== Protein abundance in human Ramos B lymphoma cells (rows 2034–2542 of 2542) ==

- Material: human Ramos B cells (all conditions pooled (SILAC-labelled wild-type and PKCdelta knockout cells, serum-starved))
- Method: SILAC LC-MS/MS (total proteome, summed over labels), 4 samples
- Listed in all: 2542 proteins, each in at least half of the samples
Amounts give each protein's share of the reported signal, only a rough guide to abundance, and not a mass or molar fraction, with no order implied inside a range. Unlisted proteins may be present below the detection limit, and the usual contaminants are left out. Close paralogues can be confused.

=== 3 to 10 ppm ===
- ACAD9, Complex I assembly factor ACAD9, mitochondrial
- ACADVL, Very long-chain specific acyl-CoA dehydrogenase, mitochondrial
- ALDH5A1, Succinate-semialdehyde dehydrogenase, mitochondrial
- AP3D1, AP-3 complex subunit delta-1
- ATL2, Atlastin-2
- ATXN2, Ataxin-2
- BAZ1A, Bromodomain adjacent to zinc finger domain protein 1A
- C8orf82, UPF0598 protein C8orf82
- CASP8, Caspase-8
- CDC123, Translation initiation factor eIF2 assembly protein
- CHLSN, Protein cholesin
- CKAP4, Cytoskeleton-associated protein 4
- COMMD4, COMM domain-containing protein 4
- CREB1/CREM, Cyclic AMP-responsive element-binding protein 1
- CTTN, Src substrate cortactin
- DPM1, Dolichol-phosphate mannosyltransferase subunit 1
- DTYMK, Thymidylate kinase
- DUSP11, RNA/RNP complex-1-interacting phosphatase
- EZH2, Histone-lysine N-methyltransferase EZH2
- GCLM, Glutamate--cysteine ligase regulatory subunit
- GINS4, DNA replication complex GINS protein SLD5
- GMIP, GEM-interacting protein
- GMPPA, Mannose-1-phosphate guanylyltransferase regulatory subunit alpha
- HEATR3, HEAT repeat-containing protein 3
- IRF3, Interferon regulatory factor 3
- ITPR2/ITPR1, Inositol 1,4,5-trisphosphate-gated calcium channel ITPR2
- LEO1, RNA polymerase-associated protein LEO1
- LMNA, Prelamin-A/C
- LSG1, Large subunit GTPase 1 homolog
- MAD2L1, Mitotic spindle assembly checkpoint protein MAD2A
- MCMBP, Mini-chromosome maintenance complex-binding protein
- MRPL21, Large ribosomal subunit protein bL21m
- NAGK, N-acetyl-D-glucosamine kinase
- NDUFAF2, NADH dehydrogenase [ubiquinone] 1 alpha subcomplex assembly factor 2
- NFXL1, NF-X1-type zinc finger protein NFXL1
- OGFR, Opioid growth factor receptor
- OTULIN, Ubiquitin thioesterase otulin
- PAPSS1, Bifunctional 3'-phosphoadenosine 5'-phosphosulfate synthase 1
- PCBD1, Pterin-4-alpha-carbinolamine dehydratase
- PCLAF, PCNA-associated factor
- PDCL, Phosducin-like protein
- PGRMC2, Membrane-associated progesterone receptor component 2
- PIP4K2A, Phosphatidylinositol 5-phosphate 4-kinase type-2 alpha
- PITHD1, PITH domain-containing protein 1
- POLA2, DNA polymerase alpha subunit B
- POLR2G, DNA-directed RNA polymerase II subunit RPB7
- PPIL3, Peptidyl-prolyl cis-trans isomerase-like 3
- PPP2R1B, Serine/threonine-protein phosphatase 2A 65 kDa regulatory subunit A beta isoform
- PTRHD1, Putative peptidyl-tRNA hydrolase PTRHD1
- PYCR3, Pyrroline-5-carboxylate reductase 3
- RAB5A, Ras-related protein Rab-5A
- RBM26, RNA-binding protein 26
- RRP15, RRP15-like protein
- SAR1B, Small COPII coat GTPase SAR1B
- SDAD1, Protein SDA1 homolog
- SEL1L, Protein sel-1 homolog 1
- SH3KBP1, SH3 domain-containing kinase-binding protein 1
- SLK, STE20-like serine/threonine-protein kinase
- SRPRA, Signal recognition particle receptor subunit alpha
- STT3B, Dolichyl-diphosphooligosaccharide--protein glycosyltransferase subunit STT3B
- TBL2, Transducin beta-like protein 2
- TIMM8A, Mitochondrial import inner membrane translocase subunit Tim8 A
- TMX2, Thioredoxin-related transmembrane protein 2
- TUBGCP2, Gamma-tubulin complex component 2
- UFL1, E3 UFM1-protein ligase 1
- UHRF1, E3 ubiquitin-protein ligase UHRF1
- UNC13D, Protein unc-13 homolog D
- UPF2, Regulator of nonsense transcripts 2
- VPS33A, Vacuolar protein sorting-associated protein 33A
- ZC3H12D, Probable ribonuclease ZC3H12D
- ZNF22, Zinc finger protein 22
- ZNF622, Cytoplasmic 60S subunit biogenesis factor ZNF622
- ZYX, Zyxin

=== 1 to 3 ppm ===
- ABCC4, ATP-binding cassette sub-family C member 4
- ADD3, Gamma-adducin
- AHCTF1, Protein ELYS
- AK6, Adenylate kinase isoenzyme 6
- AKAP8L, A-kinase anchor protein 8-like
- ALKBH5, RNA demethylase ALKBH5
- ANKRD17, Ankyrin repeat domain-containing protein 17
- ANKRD44, Serine/threonine-protein phosphatase 6 regulatory ankyrin repeat subunit B
- APOBEC3C, DNA dC->dU-editing enzyme APOBEC-3C
- AQR, RNA helicase aquarius
- ARHGAP25, Rho GTPase-activating protein 25
- ARHGAP27, Rho GTPase-activating protein 27
- ARHGEF6, Rho guanine nucleotide exchange factor 6
- ARID1A, AT-rich interactive domain-containing protein 1A
- ARID3A, AT-rich interactive domain-containing protein 3A
- ARL2BP, ADP-ribosylation factor-like protein 2-binding protein
- ARMC6, Armadillo repeat-containing protein 6
- ASPSCR1, Tether containing UBX domain for GLUT4
- ATG4B, Cysteine protease ATG4B
- BABAM1, BRISC and BRCA1-A complex member 1
- BIRC6, Dual E2 ubiquitin-conjugating enzyme/E3 ubiquitin-protein ligase BIRC6
- BPTF, Nucleosome-remodeling factor subunit BPTF
- BRCC3, Lys-63-specific deubiquitinase BRCC36
- BRD2, Bromodomain-containing protein 2
- C5orf22, UPF0489 protein C5orf22
- CAMK1, Calcium/calmodulin-dependent protein kinase type 1
- CARMIL2, Capping protein, Arp2/3 and myosin-I linker protein 2
- CASP3, Caspase-3
- CCDC25, Coiled-coil domain-containing protein 25
- CCDC47, PAT complex subunit CCDC47
- CCDC6, Coiled-coil domain-containing protein 6
- CCNB1, G2/mitotic-specific cyclin-B1
- CCNK, Cyclin-K
- CD22, B-cell receptor CD22
- CDC27, Cell division cycle protein 27 homolog
- CDC40, Pre-mRNA-processing factor 17
- CDK5RAP3, CDK5 regulatory subunit-associated protein 3
- CDKN2A, Tumor suppressor ARF
- CGGBP1, CGG triplet repeat-binding protein 1
- CHAMP1, Chromosome alignment-maintaining phosphoprotein 1
- CKAP2, Cytoskeleton-associated protein 2
- CNOT2, CCR4-NOT transcription complex subunit 2
- CNOT8, CCR4-NOT transcription complex subunit 8
- CNP, 2',3'-cyclic-nucleotide 3'-phosphodiesterase
- COPG2, Coatomer subunit gamma-2
- COPS7A, COP9 signalosome complex subunit 7a
- COX6A1, Cytochrome c oxidase subunit 6A1, mitochondrial
- CPSF2, Cleavage and polyadenylation specificity factor subunit 2
- CRIPT, Cysteine-rich PDZ-binding protein
- CUTC, Copper homeostasis protein cutC homolog
- CWC22, Pre-mRNA-splicing factor CWC22 homolog
- CYBB, NADPH oxidase 2
- CYP51A1, Lanosterol 14-alpha demethylase
- DCP1A, mRNA-decapping enzyme 1A
- DDX51, ATP-dependent RNA helicase DDX51
- DDX52, Probable ATP-dependent RNA helicase DDX52
- DHX16, Pre-mRNA-splicing factor ATP-dependent RNA helicase DHX16
- DLGAP5, Disks large-associated protein 5
- DMAC1, Distal membrane-arm assembly complex protein 1
- DNAJC10, DnaJ homolog subfamily C member 10
- DPF2, Zinc finger protein ubi-d4
- DTX3L, E3 ubiquitin-protein ligase DTX3L
- DUSP12, Dual specificity protein phosphatase 12
- DYNC1LI2, Cytoplasmic dynein 1 light intermediate chain 2
- EBP, 3-beta-hydroxysteroid-Delta(8),Delta(7)-isomerase
- EDC3, Enhancer of mRNA-decapping protein 3
- EEFSEC, Selenocysteine-specific elongation factor
- EHD4, EH domain-containing protein 4
- EHMT2, Histone-lysine N-methyltransferase EHMT2
- EPB41, Protein 4.1
- EPHA7, Ephrin type-A receptor 7
- ERAL1, GTPase Era, mitochondrial
- ERLIN2/ERLIN1, Erlin-2
- EXOC2, Exocyst complex component 2
- EXOC4, Exocyst complex component 4
- FAM114A2, Protein FAM114A2
- FASTKD2, FAST kinase domain-containing protein 2, mitochondrial
- FBXL18, F-box/LRR-repeat protein 18
- FYTTD1, UAP56-interacting factor
- GAK, Cyclin-G-associated kinase
- GBF1, Golgi-specific brefeldin A-resistance guanine nucleotide exchange factor 1
- GFM2, Ribosome-releasing factor 2, mitochondrial
- GIGYF2, GRB10-interacting GYF protein 2
- GLYR1, Cytokine-like nuclear factor N-PAC
- GNL2, Nucleolar GTP-binding protein 2
- GOLPH3, Golgi phosphoprotein 3
- GOLT1B, Vesicle transport protein GOT1B
- GPD1L, Glycerol-3-phosphate dehydrogenase 1-like protein
- GPKOW, G-patch domain and KOW motifs-containing protein
- GPN1, GPN-loop GTPase 1
- GRK2, Beta-adrenergic receptor kinase 1
- GSTZ1, Maleylacetoacetate isomerase
- GTF2B, Transcription initiation factor IIB
- GTF3C4, General transcription factor 3C polypeptide 4
- GTPBP1, GTP-binding protein 1
- GTPBP10, GTP-binding protein 10
- GTSE1, G2 and S phase-expressed protein 1
- HAGH, Hydroxyacylglutathione hydrolase, mitochondrial
- HBS1L, HBS1-like protein
- HDAC2, Histone deacetylase 2
- HDHD5, Haloacid dehalogenase-like hydrolase domain-containing 5
- HECTD1, E3 ubiquitin-protein ligase HECTD1
- HGS, Hepatocyte growth factor-regulated tyrosine kinase substrate
- HMGN1, Non-histone chromosomal protein HMG-14
- HMGN5, High mobility group nucleosome-binding domain-containing protein 5
- HPDL, 4-hydroxyphenylpyruvate dioxygenase-like protein
- HPF1, Histone PARylation factor 1
- HSDL1, Inactive hydroxysteroid dehydrogenase-like protein 1
- IARS2, Isoleucine--tRNA ligase, mitochondrial
- IMP4, U3 small nucleolar ribonucleoprotein protein IMP4
- INTS4, Integrator complex subunit 4
- IRF2BP2, Interferon regulatory factor 2-binding protein 2
- IRF8, Interferon regulatory factor 8
- ITSN2, Intersectin-2
- IVD, Isovaleryl-CoA dehydrogenase, mitochondrial
- KCNAB2, Voltage-gated potassium channel subunit beta-2
- KIF23, Kinesin-like protein KIF23
- KIF4A/KIF4B, Chromosome-associated kinesin KIF4A
- LACTB2, Endoribonuclease LACTB2
- LAMTOR1, Ragulator complex protein LAMTOR1
- LARS2, Leucine--tRNA ligase, mitochondrial
- LEMD3, Inner nuclear membrane protein Man1
- LGALS1, Galectin-1
- LRBA, Lipopolysaccharide-responsive and beige-like anchor protein
- LRRFIP1, Leucine-rich repeat flightless-interacting protein 1
- LSR, Lipolysis-stimulated lipoprotein receptor
- MAP1S, Microtubule-associated protein 1S
- MAPK14, Mitogen-activated protein kinase 14
- MARK3, MAP/microtubule affinity-regulating kinase 3
- MAX, Protein max
- METAP1, Methionine aminopeptidase 1
- METTL3, N(6)-adenosine-methyltransferase catalytic subunit METTL3
- MON2, Protein MON2 homolog
- MRPL1, Large ribosomal subunit protein uL1m
- MRPL20, Large ribosomal subunit protein bL20m
- MRPL48, Large ribosomal subunit protein mL48
- MRPL9, Large ribosomal subunit protein bL9m
- MRPS14, Small ribosomal subunit protein uS14m
- MRPS24, Small ribosomal subunit protein uS3m
- MT-CO3, Cytochrome c oxidase subunit 3
- MTPAP, Poly(A) RNA polymerase, mitochondrial
- MTX1, Metaxin-1
- MYH10, Myosin-10
- MYO18A, Unconventional myosin-XVIIIa
- NAA30, N-alpha-acetyltransferase 30
- NCKAP1L/RRAD, Nck-associated protein 1-like
- NCSTN, Nicastrin
- NDUFAF3, NADH dehydrogenase [ubiquinone] 1 alpha subcomplex assembly factor 3
- NDUFAF5, Arginine-hydroxylase NDUFAF5, mitochondrial
- NEDD4L, E3 ubiquitin-protein ligase NEDD4-like
- NEK9, Serine/threonine-protein kinase Nek9
- NELFCD, Negative elongation factor C/D
- NEMF, Ribosome quality control complex subunit NEMF
- NIPBL, Nipped-B-like protein
- NLN, Neurolysin, mitochondrial
- NOMO2/NOMO1/NOMO3, BOS complex subunit NOMO2
- NSMCE3, Non-structural maintenance of chromosomes element 3 homolog
- NUCB1, Nucleobindin-1
- NUP188, Nucleoporin NUP188
- NUP88, Nuclear pore complex protein Nup88
- ORC5, Origin recognition complex subunit 5
- OXA1L, Mitochondrial inner membrane protein OXA1L
- PACSIN1, Protein kinase C and casein kinase substrate in neurons protein 1
- PACSIN2, Protein kinase C and casein kinase substrate in neurons protein 2
- PAPOLA/PAPOLB, Poly(A) polymerase alpha
- PARN, Poly(A)-specific ribonuclease PARN
- PARP14, Protein mono-ADP-ribosyltransferase PARP14
- PARP9, Protein mono-ADP-ribosyltransferase PARP9
- PCF11, Pre-mRNA cleavage complex 2 protein Pcf11
- PI4K2A, Phosphatidylinositol 4-kinase type 2-alpha
- PIK3R4, Phosphoinositide 3-kinase regulatory subunit 4
- PINX1, PIN2/TERF1-interacting telomerase inhibitor 1
- PLAA, Phospholipase A-2-activating protein
- PLXNB2, Plexin-B2
- PNKD, Probable thioesterase PNKD
- POGZ, Pogo transposable element with ZNF domain
- POLR1A, DNA-directed RNA polymerase I subunit RPA1
- POLR2I, DNA-directed RNA polymerase II subunit RPB9
- POLR3A, DNA-directed RNA polymerase III subunit RPC1
- POR, NADPH--cytochrome P450 reductase
- PPAN, Suppressor of SWI4 1 homolog
- PPM1B/PPM1A, Protein phosphatase 1B
- PPP1R10, Serine/threonine-protein phosphatase 1 regulatory subunit 10
- PPP3R1, Calcineurin subunit B type 1
- PPP6C, Serine/threonine-protein phosphatase 6 catalytic subunit
- PRCP, Lysosomal Pro-X carboxypeptidase
- PRIM1, DNA primase small subunit
- PRKCB/PRKCA, Protein kinase C beta type
- PRKD2, Serine/threonine-protein kinase D2
- PRMT3, Protein arginine N-methyltransferase 3
- PRP4K, Serine/threonine-protein kinase PRP4 homolog
- PRPF38A, Pre-mRNA-splicing factor 38A
- PRPF38B, Pre-mRNA-splicing factor 38B
- PRPF4, U4/U6 small nuclear ribonucleoprotein Prp4
- PTBP3, Polypyrimidine tract-binding protein 3
- PTGES2, Prostaglandin E synthase 2
- PTMS, Parathymosin
- PTPMT1, Phosphatidylglycerophosphatase and protein-tyrosine phosphatase 1
- PUDP, Pseudouridine-5'-phosphatase
- PYGB, Glycogen phosphorylase, brain form
- QTRT2, Queuine tRNA-ribosyltransferase accessory subunit 2
- RAB11FIP1, Rab11 family-interacting protein 1
- RAB18, Ras-related protein Rab-18
- RAB30, Ras-related protein Rab-30
- RAD21, Double-strand-break repair protein rad21 homolog
- RASSF2, Ras association domain-containing protein 2
- RBM12B, RNA-binding protein 12B
- RDH14, Retinol dehydrogenase 14
- RIC8A, Chaperone Ric-8A
- RNF113A, E3 ubiquitin-protein ligase RNF113A
- RNF126, E3 ubiquitin-protein ligase RNF126
- RPAP3, RNA polymerase II-associated protein 3
- RPL26L1, Ribosomal protein uL24-like
- RRP7A, Ribosomal RNA-processing protein 7 homolog A
- RRP8, Ribosomal RNA-processing protein 8
- SAFB2, Scaffold attachment factor B2
- SAP130, Histone deacetylase complex subunit SAP130
- SAP30BP, SAP30-binding protein
- SCAF8, SR-related and CTD-associated factor 8
- SCRN2, Secernin-2
- SCYL1, N-terminal kinase-like protein
- SEC11A, Signal peptidase complex catalytic subunit SEC11A
- SEC24A, Protein transport protein Sec24A
- SEC24B, Protein transport protein Sec24B
- SLC16A3, Monocarboxylate transporter 4
- SMARCAD1, SWI/SNF-related matrix-associated actin-dependent regulator of chromatin subfamily A containing DEAD/H box 1
- SMARCD2, SWI/SNF-related matrix-associated actin-dependent regulator of chromatin subfamily D member 2
- SMPD4, Sphingomyelin phosphodiesterase 4
- SNAP29, Synaptosomal-associated protein 29
- SP100, Nuclear autoantigen Sp-100
- SPEN, Msx2-interacting protein
- SPTLC2, Serine palmitoyltransferase 2
- SRA1, Steroid receptor RNA activator 1
- STAG2, Cohesin subunit SA-2
- STAMBP, STAM-binding protein
- STIM2, Stromal interaction molecule 2
- STX10, Syntaxin-10
- STX4, Syntaxin-4
- STX7, Syntaxin-7
- STXBP6, Syntaxin-binding protein 6
- SUZ12, Polycomb protein SUZ12
- TARS2, Threonine--tRNA ligase, mitochondrial
- TBC1D5, TBC1 domain family member 5
- TDP1, Tyrosyl-DNA phosphodiesterase 1
- TFG, Protein TFG
- TFIP11, Tuftelin-interacting protein 11
- TMX3, Protein disulfide-isomerase TMX3
- TOE1, Target of EGR1 protein 1
- TOX, Thymocyte selection-associated high mobility group box protein TOX
- TP53I3, Quinone oxidoreductase PIG3
- TRAPPC3, Trafficking protein particle complex subunit 3
- TRIO, Triple functional domain protein
- TRIP6, Thyroid receptor-interacting protein 6
- TRMT1L, tRNA (guanine(27)-N(2))-dimethyltransferase
- TRMT5, tRNA (guanine(37)-N(1))-methyltransferase
- TTC4, Tetratricopeptide repeat protein 4
- UAP1/UAP1L1, UDP-N-acetylhexosamine pyrophosphorylase
- UBE2T, Ubiquitin-conjugating enzyme E2 T
- UBE3A, Ubiquitin-protein ligase E3A
- UBL5, Ubiquitin-like protein 5
- UBQLN2, Ubiquilin-2
- UFD1, Ubiquitin recognition factor in ER-associated degradation protein 1
- URB1, Nucleolar pre-ribosomal-associated protein 1
- UROD, Uroporphyrinogen decarboxylase
- USP22, Ubiquitin carboxyl-terminal hydrolase 22
- UTP3, Something about silencing protein 10
- VCL, Vinculin
- VIRMA, Protein virilizer homolog
- VWA8, von Willebrand factor A domain-containing protein 8
- WASHC4, WASH complex subunit 4
- WASHC5, WASH complex subunit 5
- WBP2, WW domain-binding protein 2
- WDFY4, WD repeat- and FYVE domain-containing protein 4
- WDR5, WD repeat-containing protein 5
- XPOT, Exportin-T
- YBX3, Y-box-binding protein 3
- YTHDF3, YTH domain-containing family protein 3
- ZC3H14, Zinc finger CCCH domain-containing protein 14
- ZNF24, Zinc finger protein 24
- ZNF706, Zinc finger protein 706
- ZNF787, Zinc finger protein 787

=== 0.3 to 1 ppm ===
- ACTR10, Actin-related protein 10
- AKAP17A, A-kinase anchor protein 17A
- AKAP8, A-kinase anchor protein 8
- ANAPC7, Anaphase-promoting complex subunit 7
- ANKRD28, Serine/threonine-protein phosphatase 6 regulatory ankyrin repeat subunit A
- ARAP1, Arf-GAP with Rho-GAP domain, ANK repeat and PH domain-containing protein 1
- ASCC1, Activating signal cointegrator 1 complex subunit 1
- ATP2B1, Plasma membrane calcium-transporting ATPase 1
- CASP2, Caspase-2
- CC2D1A, Coiled-coil and C2 domain-containing protein 1A
- CCDC12, Coiled-coil domain-containing protein 12
- CCDC88B, Coiled-coil domain-containing protein 88B
- CDC20, Cell division cycle protein 20 homolog
- CLASP1, CLIP-associating protein 1
- CTDP1, RNA polymerase II subunit A C-terminal domain phosphatase
- CTR9, RNA polymerase-associated protein CTR9 homolog
- DCTN5, Dynactin subunit 5
- DDX41, Probable ATP-dependent RNA helicase DDX41
- DENND4A, C-myc promoter-binding protein
- DHRS1, Dehydrogenase/reductase SDR family member 1
- DPH2, 2-(3-amino-3-carboxypropyl)histidine synthase subunit 2
- ELL3, RNA polymerase II elongation factor ELL3
- ENAH, Protein enabled homolog
- EP400, E1A-binding protein p400
- ESF1, ESF1 homolog
- ETFDH, Electron transfer flavoprotein-ubiquinone oxidoreductase, mitochondrial
- FAM120A, Constitutive coactivator of PPAR-gamma-like protein 1
- FANCD2, Fanconi anemia group D2 protein
- FKBP15, FK506-binding protein 15
- FLOT1, Flotillin-1
- FRA10AC1, Protein FRA10AC1
- GHDC, GH3 domain-containing protein
- GOLGA7, Golgin subfamily A member 7
- GOLIM4, Golgi integral membrane protein 4
- GRK6/GRK5, G protein-coupled receptor kinase 6
- GSS, Glutathione synthetase
- GTF3C1, General transcription factor 3C polypeptide 1
- GTF3C3, General transcription factor 3C polypeptide 3
- GTF3C5, General transcription factor 3C polypeptide 5
- HELLS, Lymphoid-specific helicase
- KMT2A, Histone-lysine N-methyltransferase 2A
- KNOP1, Lysine-rich nucleolar protein 1
- LSS, Lanosterol synthase
- LTV1, Protein LTV1 homolog
- MAPK13, Mitogen-activated protein kinase 13
- MAPKAPK2, MAP kinase-activated protein kinase 2
- MDC1, Mediator of DNA damage checkpoint protein 1
- MFN1, Mitofusin-1
- MGA, MAX gene-associated protein
- MICOS13, MICOS complex subunit MIC13
- MRPL10, Large ribosomal subunit protein uL10m
- MTMR14, Phosphatidylinositol-3,5-bisphosphate 3-phosphatase MTMR14
- NAF1, H/ACA ribonucleoprotein complex non-core subunit NAF1
- NBAS, NBAS subunit of NRZ tethering complex
- NIF3L1, NIF3-like protein 1
- NSMCE2, E3 SUMO-protein ligase NSE2
- NVL, Nuclear valosin-containing protein-like
- OGT, UDP-N-acetylglucosamine--peptide N-acetylglucosaminyltransferase 110 kDa subunit
- P4HA1, Prolyl 4-hydroxylase subunit alpha-1
- PAAF1, Proteasomal ATPase-associated factor 1
- PELO, Protein pelota homolog
- PHIP, PH-interacting protein
- PITRM1, Presequence protease, mitochondrial
- PLEKHA5, Pleckstrin homology domain-containing family A member 5
- PMVK, Phosphomevalonate kinase
- PPM1F, Protein phosphatase 1F
- PRKAR2B, cAMP-dependent protein kinase type II-beta regulatory subunit
- PUS1, Pseudouridylate synthase 1 homolog
- PXN, Paxillin
- RALGPS2, Ras-specific guanine nucleotide-releasing factor RalGPS2
- REL, Proto-oncogene c-Rel
- RPIA, Ribose-5-phosphate isomerase
- RUFY1, RUN and FYVE domain-containing protein 1
- SDF2L1, Stromal cell-derived factor 2-like protein 1
- SERPINH1, Serpin H1
- SGPP1, Sphingosine-1-phosphate phosphatase 1
- SH3BP1/BARGIN, SH3 domain-binding protein 1
- SIPA1, Signal-induced proliferation-associated protein 1
- SLC12A2, Solute carrier family 12 member 2
- SMARCB1, SWI/SNF-related matrix-associated actin-dependent regulator of chromatin subfamily B member 1
- SNTB2, Beta-2-syntrophin
- SOAT1, Sterol O-acyltransferase 1
- SQSTM1, Sequestosome-1
- STAT5A, Signal transducer and activator of transcription 5A
- STK10, Serine/threonine-protein kinase 10
- TIGAR, Fructose-2,6-bisphosphatase TIGAR
- TOMM6, Mitochondrial import receptor subunit TOM6 homolog
- TPX2, Targeting protein for Xklp2
- TRIM33, E3 ubiquitin-protein ligase TRIM33
- TRMT1, tRNA (guanine(26)-N(2))-dimethyltransferase
- TTC19, Tetratricopeptide repeat protein 19, mitochondrial
- TTF2, Transcription termination factor 2
- UBQLN4, Ubiquilin-4
- USP34, Ubiquitin carboxyl-terminal hydrolase 34
- VPS4B, Vacuolar protein sorting-associated protein 4B
- WDR11, WD repeat-containing protein 11
- WDR33, pre-mRNA 3' end processing protein WDR33
- WDR6, tRNA (34-2'-O)-methyltransferase regulator WDR6
- WIZ, Protein Wiz
- YME1L1, ATP-dependent zinc metalloprotease YME1L1
- YTHDC2, 3'-5' RNA helicase YTHDC2
- YTHDF2, YTH domain-containing family protein 2
- ZC3H18, Zinc finger CCCH domain-containing protein 18
- ZNF579, Zinc finger protein 579
- ZNF638, Zinc finger protein 638

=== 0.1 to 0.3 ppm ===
- ASF1A, Histone chaperone ASF1A
- CERS4, Ceramide synthase 4
- CMTR1, Cap-specific mRNA (nucleoside-2'-O-)-methyltransferase 1
- EIF4EBP1, Eukaryotic translation initiation factor 4E-binding protein 1
- EIF4ENIF1, Eukaryotic translation initiation factor 4E transporter
- EMC1, ER membrane protein complex subunit 1
- GNL3L, Guanine nucleotide-binding protein-like 3-like protein
- GOLGB1, Golgin subfamily B member 1
- KIAA1217, Sickle tail protein homolog
- LIG3, DNA ligase 3
- MAPK9, Mitogen-activated protein kinase 9
- MRPS28, Small ribosomal subunit protein bS1m
- MTOR, Serine/threonine-protein kinase mTOR
- NFATC1, Nuclear factor of activated T-cells, cytoplasmic 1
- NUDT16L1, Tudor-interacting repair regulator protein
- NUFIP2, FMR1-interacting protein NUFIP2
- PEX14, Peroxisomal membrane protein PEX14
- PLXNA1/PLXNA4, Plexin-A1
- POLD3, DNA polymerase delta subunit 3
- PRPF3, U4/U6 small nuclear ribonucleoprotein Prp3
- RNF20, E3 ubiquitin-protein ligase BRE1A
- SPAG9, C-Jun-amino-terminal kinase-interacting protein 4
- SRCAP, Helicase SRCAP
- TACC1, Transforming acidic coiled-coil-containing protein 1
- TIMM23, Mitochondrial import inner membrane translocase subunit Tim23
- TMLHE, Trimethyllysine dioxygenase, mitochondrial
- TNIP1, TNFAIP3-interacting protein 1
- TTC33, Tetratricopeptide repeat protein 33
- UBR5, E3 ubiquitin-protein ligase UBR5
- WASHC2A, WASH complex subunit 2A
- YY1, Transcriptional repressor protein YY1
- ZC3H7B, Zinc finger CCCH domain-containing protein 7B
- ZNF592, Zinc finger protein 592
- ZNF598, E3 ubiquitin-protein ligase ZNF598

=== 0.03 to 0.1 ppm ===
- AAR2, Protein AAR2 homolog
- AMPD3, AMP deaminase 3
- ARID1B, AT-rich interactive domain-containing protein 1B
- ATP6V1H, V-type proton ATPase subunit H
- CABIN1, Calcineurin-binding protein cabin-1
- CHD1, Chromodomain-helicase-DNA-binding protein 1
- DAP, Death-associated protein 1
- MACF1, Microtubule-actin cross-linking factor 1, isoforms 1/2/3/4/5
- NOM1, Nucleolar MIF4G domain-containing protein 1
- PREX1, Phosphatidylinositol 3,4,5-trisphosphate-dependent Rac exchanger 1 protein
- SP110, Sp110 nuclear body protein
- TRAPPC12, Trafficking protein particle complex subunit 12
- TRIM9, E3 ubiquitin-protein ligase TRIM9
- ZCCHC3, Zinc finger CCHC domain-containing protein 3

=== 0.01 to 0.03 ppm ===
- GPATCH8, G patch domain-containing protein 8
- SURF6, Surfeit locus protein 6